== AP3M1 (AP-3 complex subunit mu-1), Sus scrofa [A0A287AM27] ==

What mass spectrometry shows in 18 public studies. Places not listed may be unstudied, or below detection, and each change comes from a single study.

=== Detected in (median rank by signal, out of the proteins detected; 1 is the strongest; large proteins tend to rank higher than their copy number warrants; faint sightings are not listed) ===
- stomach fundus: #890 of 2400 (1 study)
- kidney: #1100 of 3300 (1 study)
- anterior pituitary cells: #1500 of 6400 (1 study)
- pancreatic ductal organoids: #1900 of 8300 (1 study)
- cecum: #1300 of 3500 (1 study)
- IPEC-J2 cells: #1000 of 2000 (1 study)
- proximal colon: #1300 of 3500 (1 study)
- pancreas: #1800 of 6500 (2 studies, 1600 to 2100)
- pituitary gland: #1800 of 6400 (1 study)
- artery: #1100 of 2100 (1 study)
- distal colon: #1400 of 3200 (1 study)
- lung: #1900 of 6100 (1 study)
- lung lower lobe: #1500 of 3200 (1 study)
- duodenum: #1500 of 3500 (1 study)
- peripheral blood mononuclear cells: #1400 of 2800 (1 study)
- lung upper lobe: #1400 of 2900 (1 study)
- stomach pylorus: #1500 of 3000 (1 study)
- airway leukocytes: #1400 of 2400 (1 study)
- caudate nucleus: #2000 of 5100 (1 study)
- IPEC-J2 cells (Sus scrofa with Salmonella enterica): #1300 of 2100 (1 study)
- jejunum: #1600 of 3500 (1 study)
- ileum: #2000 of 3300 (1 study)
- lung: #2400 of 4600 (1 study)
- left ventricle: #2600 of 5000 (1 study)
- right atrium: #2700 of 5200 (1 study)
- right ventricle: #2700 of 5000 (1 study)
- liver: #2900 of 5600 (1 study)
- left atrium: #2900 of 5200 (1 study)
- granulosa cells: #2900 of 4300 (1 study)